## BP1359 Mandelate racemase, Bordetella pertussis

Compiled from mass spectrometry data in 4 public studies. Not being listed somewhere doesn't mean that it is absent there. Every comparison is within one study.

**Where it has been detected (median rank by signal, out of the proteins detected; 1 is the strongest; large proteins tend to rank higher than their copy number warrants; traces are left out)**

* cultured cells [rank 450 of 1500 (4 studies, 220 to 810)]

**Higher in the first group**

* Bordetella pertussis Tohama I cultured in Steiner-Scholte medium; hfq deletion vs wild type, both in iron-depleted medium: 4.3x (n=4)

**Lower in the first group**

* Bordetella pertussis Tohama I cultured in Steiner-Scholte medium; iron-depleted vs iron-replete medium, wild type: 3.4x (n=4)